## Mus musculus Rps25 (Small ribosomal subunit protein eS25) (entries 1 to 280 of 561)

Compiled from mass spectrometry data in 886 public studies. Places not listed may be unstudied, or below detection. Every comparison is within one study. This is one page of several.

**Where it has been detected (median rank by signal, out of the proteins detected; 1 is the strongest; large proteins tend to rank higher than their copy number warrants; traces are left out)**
hepatoma cells | rank 27 of 8600 (1 study)
BMA3.1A7 cells | rank 23 of 5500 (1 study)
MEF cells | rank 23 of 5100 (1 study)
forebrain excitatory neurons | rank 28 of 4700 (1 study)
leukemia stem cells | rank 34 of 6100 (2 studies, 19 to 50)
J774A.1 cells | rank 39 of 5900 (1 study)
neuroblastoma tumor | rank 46 of 8200 (2 studies)
inhibitory forebrain neurons | rank 33 of 3800 (1 study)
pluripotent stem cells | rank 52 of 7000 (1 study)
pancreatic epithelial cells | rank 47 of 5400 (1 study)
cultured microglia | rank 59 of 7000 (1 study)
tenocytes | rank 56 of 6200 (1 study)
GT1-7 cells | rank 51 of 3700 (1 study)
Pfa1 embryonic fibroblasts | rank 37 of 1900 (1 study)
paw skin | rank 70 of 6900 (2 studies, 58 to 83)
cancer-associated fibroblasts | rank 63 of 5500 (1 study)
CGR8 cells | rank 66 of 6000 (1 study)
cardiac outflow tract | rank 75 of 6200 (1 study)
BV-2 cells | rank 76 of 6000 (5 studies, 49 to 720)
C2C12 cells | rank 84 of 6100 (2 studies, 46 to 120)
pancreatic cancer cells | rank 92 of 7100 (1 study)
kidney glomerulus | rank 100 of 8800 (1 study)
thymus | rank 100 of 7800 (3 studies, 70 to 350)
RAW264.7 cells | rank 72 of 3800 (6 studies, 36 to 430)
Hoxb8 progenitor cells | rank 83 of 4800 (1 study)
AML12 cells | rank 77 of 4100 (3 studies, 46 to 280)
hippocampal slice culture | rank 57 of 1800 (1 study)
marginal zone B cells | rank 95 of 4900 (1 study)
3T3-L1 adipocytes | rank 74 of 3000 (1 study)
Neuro-2a cells | rank 99 of 5200 (4 studies, 83 to 140)
splenic marginal zone B cells | rank 96 of 4900 (1 study)
splenic red pulp macrophages | rank 110 of 6400 (1 study)
immortalized bone marrow-derived macrophages | rank 93 of 4400 (5 studies, 33 to 1000)
C2C12 myotubes | rank 86 of 3700 (4 studies, 12 to 160)
small cell lung cancer cells | rank 110 of 5700 (1 study)
small intestine epithelium | rank 96 of 4200 (2 studies, 50 to 140)
Paneth cells | rank 100 of 4600 (1 study)
pancreatic islets | rank 110 of 5500 (7 studies, 83 to 1300)
Pfa1 cells | rank 100 of 4100 (1 study)
macrophages | rank 120 of 5500 (2 studies, 100 to 130)
gonadal white adipocytes | rank 140 of 7600 (1 study)
neural stem cells | rank 100 of 4000 (3 studies, 19 to 480)
hematopoietic progenitor cells | rank 130 of 6600 (1 study)
embryonic stem cells | rank 110 of 4900 (26 studies, middle half 38 to 170)
bone marrow | rank 84 of 2600 (5 studies, 72 to 480)
glomerulus | rank 110 of 4200 (5 studies, 48 to 420)
IMG microglial cells | rank 150 of 7700 (2 studies, 140 to 160)
stomach | rank 150 of 7700 (3 studies, 120 to 200)
natural killer cells | rank 120 of 4600 (1 study)
dorsal root ganglion | rank 150 of 7900 (3 studies, 57 to 490)
muscle stem cells | rank 130 of 5900 (2 studies, 98 to 170)
blood progenitor cells | rank 160 of 8300 (1 study)
embryonic fibroblasts | rank 120 of 4800 (26 studies, middle half 52 to 380)
hippocampal CA pyramidal cell layer | rank 110 of 3800 (1 study)
cytotoxic T cells | rank 140 of 6600 (5 studies, 110 to 190)
dentate gyrus granule cell layer | rank 110 of 3700 (1 study)
small intestine | rank 140 of 6000 (2 studies, 120 to 150)
large intestine | rank 150 of 7300 (1 study)
prostate | rank 100 of 3100 (2 studies, 88 to 110)
lung adenocarcinoma cells | rank 130 of 5500 (1 study)
peritoneal macrophages | rank 150 of 6800 (1 study)
Paneth cells (Mus musculus with Salmonella enterica) | rank 120 of 4600 (1 study)
CD8+ T cells | rank 150 of 6500 (15 studies, middle half 120 to 210)
head | rank 140 of 5800 (1 study)
lineage-negative bone marrow cells | rank 120 of 4000 (1 study)
primary hepatocytes | rank 130 of 4900 (2 studies, 100 to 160)
Hepa 1-6 cells | rank 160 of 7800 (1 study)
spleen | rank 150 of 6300 (12 studies, middle half 92 to 470)
embryo | rank 140 of 5400 (2 studies, 110 to 170)
fetal liver HSPCs | rank 120 of 3800 (1 study)
mast cells | rank 160 of 6600 (1 study)
pancreas | rank 130 of 4000 (4 studies, 30 to 440)
mammary tumor cells | rank 110 of 2800 (2 studies, 38 to 180)
pelvis | rank 160 of 6100 (1 study)
calvarial osteoblasts | rank 140 of 4800 (1 study)
embryonic cerebral cortex | rank 160 of 6200 (2 studies, 160 to 170)
intestinal epithelial cells | rank 180 of 7300 (1 study)
alveolar macrophages | rank 140 of 4000 (1 study)
preCFU-E bone marrow progenitors | rank 140 of 4400 (1 study)
T cells | rank 160 of 5100 (4 studies, 50 to 710)
femur | rank 180 of 6200 (1 study)
intestinal crypts | rank 140 of 3800 (2 studies, 23 to 250)
cecal submucosal edema | rank 100 of 2100 (1 study)
immortalized macrophages | rank 130 of 3400 (2 studies, 110 to 160)
spinal cord macrophages | rank 210 of 8400 (1 study)
CLU177 cells | rank 150 of 4100 (1 study)
γδT17 cells | rank 190 of 6100 (1 study)
somites | rank 220 of 7500 (1 study)
mIMCD-3 cells | rank 180 of 5100 (2 studies, 33 to 330)
naive CD8+ T cells | rank 180 of 4700 (2 studies, 130 to 230)
forearm bone | rank 210 of 6400 (1 study)
Ba/F3 cells | rank 190 of 4900 (3 studies, 160 to 190)
peritoneal exudate cells | rank 190 of 4700 (1 study)
midbrain | rank 200 of 5100 (1 study)
preMegE bone marrow progenitors | rank 180 of 4200 (1 study)
bone marrow-derived macrophages | rank 180 of 4300 (12 studies, middle half 90 to 740)
activated B cells | rank 250 of 7800 (2 studies, 62 to 430)
Hoxb8-derived macrophages | rank 180 of 4300 (1 study)
kidney tubules | rank 230 of 6100 (2 studies, 220 to 230)
adipose tissue | rank 230 of 6500 (1 study)
jejunum | rank 200 of 4500 (4 studies, 75 to 610)
LM3 cells | rank 230 of 5800 (1 study)
tail tendon | rank 140 of 2300 (1 study)
anterior presomitic mesoderm | rank 270 of 7500 (1 study)
glomeruli | rank 300 of 9700 (1 study)
cortical neurons | rank 220 of 4900 (9 studies, middle half 97 to 400)
KP-1 cells | rank 190 of 3600 (1 study)
primary myoblasts | rank 220 of 5000 (2 studies, 160 to 280)
RAW264.7 cells (Mus musculus with Streptococcus suis) | rank 170 of 2800 (1 study)
liver-recruited macrophages | rank 230 of 4600 (1 study)
blastocyst | rank 220 of 4200 (5 studies, 28 to 500)
CD4+ T cells | rank 270 of 6100 (9 studies, middle half 110 to 670)
posterior presomitic mesoderm | rank 290 of 7400 (1 study)
CT26 cells | rank 160 of 2100 (1 study)
intestinal organoids | rank 230 of 4600 (3 studies, 68 to 280)
NIH-3T3 cells | rank 220 of 4100 (10 studies, middle half 190 to 240)
pancreatic cancer organoids | rank 250 of 5100 (1 study)
T-cell blasts | rank 220 of 4100 (1 study)
gastruloids | rank 250 of 5000 (1 study)
bEnd.3 cells | rank 260 of 5300 (2 studies, 99 to 420)
microglia | rank 280 of 6000 (9 studies, middle half 130 to 340)
late 1-cell embryo | rank 270 of 5200 (2 studies, 180 to 350)
primary neurons | rank 260 of 5000 (2 studies, 180 to 350)
KPK cells | rank 230 of 3700 (1 study)
Y1 cells | rank 230 of 3400 (1 study)
RIL-175 cells | rank 170 of 1900 (1 study)
Hoxb8-derived neutrophils | rank 240 of 3900 (1 study)
bone marrow-derived dendritic cells (Mus musculus with Murine coronavirus) | rank 200 of 2600 (1 study)
osteoclasts | rank 230 of 3400 (1 study)
MII oocytes | rank 290 of 5200 (3 studies, 180 to 710)
spermatocytes | rank 340 of 7000 (1 study)
Renca cells | rank 120 of 920 (1 study)
bone marrow-derived dendritic cells | rank 220 of 2900 (2 studies, 190 to 240)
spleen B cells | rank 320 of 5900 (2 studies, 240 to 400)
cerebellum | rank 310 of 5500 (9 studies, middle half 220 to 580)
activated T cells | rank 200 of 2300 (1 study)
MPC3 cells | rank 210 of 2500 (1 study)
periodontal ligament | rank 96 of 500 (1 study)
thoracic aorta | rank 390 of 7900 (1 study)
reticulocytes | rank 200 of 2000 (1 study)
muscle-tendon junction | rank 260 of 3400 (1 study)
skin | rank 230 of 2600 (4 studies, 91 to 770)
round spermatids | rank 360 of 6100 (2 studies, 310 to 400)
lung | rank 350 of 5700 (19 studies, middle half 180 to 910)
cornea | rank 150 of 1000 (2 studies, 100 to 190)
bone marrow monocytes | rank 300 of 4100 (1 study)
AML cells | rank 350 of 5600 (1 study)
bone marrow-derived macrophages (Mus musculus with Mycobacterium avium) | rank 220 of 2100 (1 study)
B cells | rank 370 of 6000 (3 studies, 340 to 1800)
mini-oocytes | rank 380 of 6000 (1 study)
calvaria | rank 330 of 4600 (1 study)
hepatocytes | rank 360 of 5300 (4 studies, 69 to 570)
ileum | rank 300 of 3600 (2 studies, 170 to 430)
kidney medullary cells | rank 320 of 4200 (1 study)
hippocampal neurons | rank 430 of 7300 (2 studies, 360 to 490)
E0771 cells | rank 400 of 6000 (1 study)
late 2-cell embryo | rank 380 of 5200 (2 studies, 250 to 510)
MIN6 cells | rank 400 of 5600 (2 studies, 390 to 410)
podocytes | rank 400 of 5500 (2 studies, 280 to 510)
lens | rank 300 of 3100 (2 studies, 170 to 430)
sciatic nerve | rank 430 of 6400 (5 studies, 210 to 1600)
LSK hematopoietic stem and progenitor cells | rank 210 of 1500 (1 study)
TtT/GF cells | rank 240 of 2000 (1 study)
gonadal adipose tissue | rank 440 of 6400 (1 study)
ovary | rank 460 of 6900 (2 studies, 210 to 710)
intestine | rank 430 of 6000 (4 studies, 65 to 1100)
back skin | rank 340 of 3600 (1 study)
liver | rank 370 of 4500 (94 studies, middle half 190 to 730)
soleus muscle | rank 380 of 4500 (6 studies, 210 to 520)
morula | rank 280 of 2400 (4 studies, 88 to 1100)
C2C12 myoblasts | rank 240 of 1700 (1 study)
subcutaneous white adipose tissue | rank 450 of 6100 (3 studies, 300 to 540)
cortical GFP-negative cells | rank 360 of 3900 (2 studies, 270 to 450)
spermatogonia | rank 450 of 5900 (2 studies, 240 to 660)
ileum (Mus musculus with Schistosoma mansoni) | rank 190 of 1100 (1 study)
sublingual gland | rank 370 of 3900 (1 study)
peritoneal mast cells | rank 410 of 4700 (1 study)
bone marrow pro/pre-B cells | rank 390 of 4200 (1 study)
MutuDC cells | rank 480 of 6400 (1 study)
granulosa cells | rank 350 of 3200 (1 study)
cortical cultures | rank 320 of 2700 (2 studies, 120 to 510)
bone marrow stromal cells | rank 170 of 800 (1 study)
colonic mucus | rank 240 of 1500 (1 study)
abscess interface (Mus musculus with Staphylococcus aureus) | rank 290 of 2200 (1 study)
submandibular gland | rank 390 of 3900 (1 study)
gastric epithelial cells | rank 420 of 4400 (1 study)
proximal colon | rank 500 of 5900 (1 study)
pre-B cells | rank 360 of 3000 (2 studies, 180 to 530)
mixed forebrain culture | rank 380 of 3300 (1 study)
reprogrammed hepatocytes | rank 400 of 3800 (1 study)
NCU10K cells | rank 390 of 3600 (1 study)
extensor digitorum longus muscle | rank 380 of 3400 (2 studies, 370 to 390)
motor cortex | rank 300 of 2100 (1 study)
distal colon | rank 520 of 6000 (1 study)
bone marrow inflammatory monocytes | rank 560 of 6700 (1 study)
spinal cord stem cell cultures | rank 480 of 4900 (1 study)
preosteoclasts | rank 510 of 5600 (1 study)
cornea (Mus musculus with Homo sapiens) | rank 200 of 830 (1 study)
iKras PDAC cells | rank 490 of 5100 (1 study)
induced regulatory T cells | rank 430 of 3800 (1 study)
brown adipose tissue | rank 470 of 4500 (10 studies, middle half 360 to 660)
pericytes | rank 500 of 5000 (1 study)
EpH4 cells | rank 300 of 1800 (1 study)
brain endothelial cells | rank 400 of 3100 (7 studies, 230 to 650)
hematopoietic stem cells | rank 290 of 1500 (3 studies, 39 to 450)
bone marrow neutrophils | rank 450 of 3700 (4 studies, 300 to 630)
colon | rank 430 of 3300 (12 studies, middle half 120 to 560)
kidney (Mus musculus with Mouse kidney parvovirus) | rank 340 of 2100 (1 study)
germinal vesicle oocytes | rank 460 of 3800 (2 studies, 300 to 620)
saliva | rank 390 of 2700 (1 study)
circle of Willis | rank 480 of 4000 (1 study)
skin fibroblasts | rank 560 of 5400 (1 study)
colon epithelial cells | rank 520 of 4700 (5 studies, 190 to 2100)
renal proximal tubule cells | rank 340 of 2000 (1 study)
cortical cultures (Mus musculus with Human alphaherpesvirus 1) | rank 490 of 4100 (1 study)
brainstem | rank 540 of 5000 (2 studies, 170 to 910)
cortical projection neurons | rank 290 of 1400 (1 study)
lung endothelial cells | rank 230 of 900 (1 study)
activated CD4+ T cells | rank 530 of 4600 (2 studies, 430 to 630)
forepaw | rank 460 of 3500 (1 study)
neural progenitor cells | rank 380 of 2400 (3 studies, 34 to 440)
spinal cord neural stem cells | rank 580 of 5400 (1 study)
skeletal muscle | rank 450 of 3200 (17 studies, middle half 340 to 530)
oocytes | rank 360 of 2000 (7 studies, 24 to 530)
visceral adipose tissue | rank 640 of 6300 (2 studies, 340 to 940)
full-grown oocytes | rank 460 of 3200 (2 studies, 410 to 510)
activated splenocytes | rank 580 of 5000 (1 study)
flexor digitorum brevis muscle | rank 330 of 1700 (1 study)
tendon | rank 450 of 3000 (2 studies, 270 to 630)
heart endothelial cells | rank 240 of 820 (1 study)
neocortex | rank 610 of 5100 (1 study)
metaphase II oocytes | rank 350 of 1600 (1 study)
cortex | rank 550 of 4200 (3 studies, 530 to 600)
hypothalamus | rank 540 of 3900 (9 studies, middle half 430 to 760)
retina | rank 580 of 4400 (13 studies, middle half 330 to 670)
neural retina | rank 690 of 6200 (2 studies, 240 to 1100)
bone marrow myeloid cells | rank 150 of 300 (1 study)
kidney | rank 640 of 5100 (25 studies, middle half 450 to 880)
mesangial cells | rank 530 of 3500 (1 study)
fibroblasts | rank 720 of 6400 (2 studies, 500 to 930)
testis | rank 690 of 5900 (7 studies, 75 to 1500)
kidney abscess (Mus musculus with Staphylococcus aureus) | rank 420 of 2100 (1 study)
colon crypt stem cells | rank 370 of 1600 (1 study)
blood myeloid cells | rank 720 of 6000 (1 study)
spinal cord | rank 530 of 3300 (5 studies, 200 to 700)
colon epithelium (Mus musculus with Citrobacter rodentium) | rank 740 of 6300 (1 study)
spleen T cells | rank 540 of 3300 (1 study)
forebrain | rank 650 of 4700 (2 studies, 270 to 1000)
glomerular endothelial cells | rank 600 of 4000 (1 study)
right ventricle | rank 660 of 4800 (4 studies, 370 to 1100)
right atrium | rank 710 of 5500 (2 studies, 480 to 950)
left atrium | rank 700 of 5300 (2 studies, 420 to 970)
lung tumor | rank 680 of 5000 (2 studies, 480 to 890)
colon absorptive progenitor cells | rank 390 of 1600 (1 study)
left ventricle | rank 670 of 4700 (6 studies, 330 to 1100)
skeletal muscle endothelial cells | rank 280 of 810 (1 study)
4-cell embryo | rank 440 of 2000 (3 studies, 220 to 770)
8-cell embryo | rank 430 of 1900 (4 studies, 130 to 830)
MC3T3 cells | rank 220 of 480 (1 study)
PMJ2-R cells | rank 190 of 370 (1 study)
lymph node fibroblastic reticular cells | rank 520 of 2800 (1 study)
Purkinje cells | rank 510 of 2600 (1 study)
frontal cortex | rank 750 of 5400 (2 studies, 740 to 750)
Th17 cells | rank 710 of 4600 (2 studies, 140 to 1300)
superior mesenteric artery | rank 530 of 2400 (1 study)
blood plasma | rank 520 of 2400 (1 study)
type II pneumocytes | rank 430 of 1600 (1 study)
gastrocnemius muscle | rank 600 of 3100 (6 studies, 370 to 1100)
lymph node T cells | rank 920 of 7000 (1 study)
heart | rank 670 of 3600 (33 studies, middle half 470 to 820)
aorta | rank 660 of 3600 (5 studies, 500 to 900)
blood basophils | rank 680 of 3700 (1 study)
cecum | rank 730 of 4200 (1 study)
1-cell embryo | rank 510 of 2000 (2 studies, 340 to 670)
lung tumor-derived cells | rank 480 of 1800 (1 study)
hippocampus | rank 740 of 4200 (41 studies, middle half 470 to 1200)
colon enterocytes | rank 440 of 1500 (1 study)
colon secretory progenitor cells | rank 390 of 1100 (1 study)
LLC cells | rank 860 of 5500 (1 study)
oocytes and preimplantation embryos | rank 600 of 2600 (1 study)